**AKAP1 (A-kinase anchoring protein 1) in Gallus gallus**

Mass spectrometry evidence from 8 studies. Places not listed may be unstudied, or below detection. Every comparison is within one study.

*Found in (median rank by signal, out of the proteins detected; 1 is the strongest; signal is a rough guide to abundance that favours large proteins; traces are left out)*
* DT40 cells  no. 920 of 5100 (2 studies, 870 to 970)
* liver  no. 1800 of 5300 (1 study)
* bursa of Fabricius (Gallus gallus with Reticuloendotheliosis virus)  no. 2000 of 5600 (1 study)
* midbrain  no. 2200 of 5800 (1 study)
* brain  no. 2600 of 6300 (1 study)
* chondrogenic micromass culture  no. 3200 of 5900 (1 study)

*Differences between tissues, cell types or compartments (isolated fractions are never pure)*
* migrasomes (collagen) vs cell body [Gallus gallus embryo cells]: 2.2× lower (n=3)
* migrasomes (trypsin) vs cell body [Gallus gallus embryo cells]: 2.2× lower (n=2)